Title: Rattus norvegicus Alpha-aminoadipic semialdehyde dehydrogenase (Aldh7a1)

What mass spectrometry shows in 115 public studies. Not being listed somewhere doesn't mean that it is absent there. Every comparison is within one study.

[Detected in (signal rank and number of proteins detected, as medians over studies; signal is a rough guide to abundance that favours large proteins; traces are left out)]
- kidney | #90 of 4000 (6 studies, 62 to 140)
- liver | #110 of 3000 (14 studies, middle half 88 to 160)
- kidney tubules | #180 of 5900 (1 study)
- primary hepatocytes | #120 of 2200 (1 study)
- R28 cells | #170 of 4200 (1 study)
- submandibular gland | #190 of 4700 (1 study)
- glomerulus | #220 of 6200 (1 study)
- INS-1E cells | #330 of 6300 (2 studies, 280 to 380)
- prostate | #270 of 3900 (1 study)
- left ventricle | #340 of 5400 (1 study)
- RCS cells | #300 of 3400 (1 study)
- cardiomyocyte-neuron co-culture | #280 of 2500 (1 study)
- left atrium | #440 of 5600 (1 study)
- INS-1 832/13 cells | #340 of 3200 (1 study)
- right atrium | #460 of 5700 (1 study)
- astrocytes | #300 of 2200 (2 studies, 180 to 410)
- neurointermediate lobe of pituitary | #540 of 7400 (2 studies, 450 to 640)
- right ventricle | #380 of 3200 (2 studies, 370 to 380)
- liver microtissues | #210 of 880 (1 study)
- ovary | #360 of 2400 (1 study)
- medial amygdala | #500 of 4500 (1 study)
- lateral septum | #480 of 3800 (1 study)
- INS-1 cells | #560 of 5000 (1 study)
- heart left ventricle | #460 of 3300 (5 studies, 210 to 620)
- cochlea | #360 of 2000 (1 study)
- heart ventricle | #390 of 2100 (1 study)
- primitive heart tube | #730 of 7100 (1 study)
- cardiomyocytes | #520 of 3500 (4 studies, 200 to 930)
- frontal cortex | #670 of 5800 (2 studies, 600 to 750)
- heart | #410 of 2100 (14 studies, middle half 370 to 610)
- heart primordium | #760 of 7200 (1 study)
- PC12 cells | #540 of 3600 (3 studies, 370 to 1000)
- hippocampus | #620 of 4200 (10 studies, middle half 590 to 970)
- Sertoli cells | #650 of 4400 (1 study)
- trigeminal ganglion | #720 of 4800 (1 study)
- cultured neuronal cells | #840 of 6300 (1 study)
- oligodendrocyte precursor cells | #650 of 3400 (1 study)
- spinal cord | #850 of 5500 (4 studies, 440 to 1100)
- atrial cardiomyocytes | #780 of 4400 (1 study)
- cardiac fibroblasts | #620 of 2800 (1 study)
- testis | #650 of 3000 (4 studies, 510 to 970)
- C6 cells | #390 of 1100 (2 studies, 370 to 420)
- neocortex | #730 of 3300 (1 study)
- lung | #930 of 5100 (3 studies, 860 to 1200)
- urine | #570 of 1900 (1 study)
- medial prefrontal cortex | #920 of 4500 (1 study)
- cortical neurons | #830 of 3300 (2 studies, 740 to 910)
- bone marrow mesenchymal stromal cells | #1200 of 7300 (1 study)
- brain | #830 of 3200 (9 studies, middle half 710 to 930)
- nucleus accumbens | #1200 of 5900 (2 studies, 730 to 1700)
- NR8383 macrophages | #590 of 1300 (1 study)
- skin | #460 of 780 (1 study)
- ependymal cells | #560 of 1100 (1 study)
- spermatocytes | #1100 of 4300 (1 study)
- spinal dorsal horn | #740 of 1700 (1 study)
- NR8383 cells | #1100 of 3700 (2 studies, 610 to 1600)
- colon | #790 of 1800 (1 study)
- spermatids | #1500 of 4200 (1 study)
- cerebral cortex | #1500 of 3900 (1 study)
- skeletal muscle | #1300 of 2600 (2 studies, 960 to 1600)
- spleen | #1400 of 2600 (1 study)
- cerebellar white matter | #2000 of 4900 (1 study)
- cerebellum molecular layer | #2800 of 5100 (1 study)

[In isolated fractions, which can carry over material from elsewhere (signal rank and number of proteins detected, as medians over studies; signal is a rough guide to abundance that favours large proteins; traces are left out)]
- outer renal cortex, depleted of abundant proteins | #15 of 1500 (1 study)
- juxtamedullary renal cortex, depleted of abundant proteins | #17 of 1500 (1 study)
- INS-1E cells, cytoplasm | #210 of 6800 (1 study)
- cardiomyocytes, membranes and myofilaments | #170 of 1500 (1 study)
- INS-1E cells, membranes | #440 of 9300 (1 study)
- hippocampus, synaptoneurosomes | #330 of 3800 (1 study)
- prefrontal cortex, cytosol | #180 of 1200 (2 studies)
- liver, microsomes | #400 of 5400 (1 study)
- kidney, mitochondria | #180 of 810 (1 study)
- frontal cortex, synaptosomes | #520 of 6700 (1 study)
- prefrontal cortex, synaptosol | #190 of 850 (1 study)
- PC12 cells, culture medium | #450 of 1900 (1 study)
- hippocampus, synaptosomes | #510 of 2100 (1 study)
- L6 myoblasts, membranes | #940 of 6200 (1 study)
- cultured neurons, membranes | #610 of 2300 (1 study)
- striatum, membranes | #660 of 2400 (1 study)
- right ventricle, mitochondria | #710 of 2500 (1 study)
- INS-1E cells, nucleus | #1900 of 9300 (1 study)

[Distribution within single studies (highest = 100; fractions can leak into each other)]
- kidney 100, liver 88, heart 11, testis 11, down to spleen 2
- kidney 100, testis 8, lung 6, skeletal muscle 4
- kidney 100, liver 65, testis 11, brain 10
- fractions of INS-1E cells: cytoplasm 100, whole 44, membranes 36, nucleus 8

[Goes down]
- colon tissue of rats | TNBS-induced ulcerative colitis vs untreated control | 1.7× (n=3)
- liver of male Sprague-Dawley rats | pork protein diet vs casein diet | 2.3× (n=10)

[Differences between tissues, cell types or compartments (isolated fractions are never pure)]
- Rattus norvegicus | brain vs liver | 6.3× lower (n=3)
- Rattus norvegicus INS-1E cells | cytoplasm vs total lysate | 1.7× higher (n=3)
- Rattus norvegicus INS-1E cells | nucleus vs total lysate | 5.9× lower (n=3)
- Rattus norvegicus | kidney vs lung | 19× higher (n=8, technical repeats)
- heart tissue of rats | left atrium vs left ventricle | 1.7× lower (n=3)
- Rattus norvegicus | liver vs brain | 10× higher (n=8, technical repeats)
- Rattus norvegicus | lung vs kidney | 19× lower (n=4)
- Rattus norvegicus | skeletal muscle vs liver, both fresh frozen | 39× lower (n=4)
- heart tissue of rats | right atrium vs right ventricle | 1.6× lower (n=3)
- Rattus norvegicus | skeletal muscle vs heart | 2.3× lower (n=8, technical repeats)
- Rattus norvegicus | leg muscle vs kidney | 25× lower (n=4)
- Rattus norvegicus | testis vs liver, both fresh frozen | 7.7× lower (n=4)
- Rattus norvegicus | testis vs kidney | 12× lower (n=4)
- Rattus norvegicus | testis vs liver | 5.3× lower (n=3)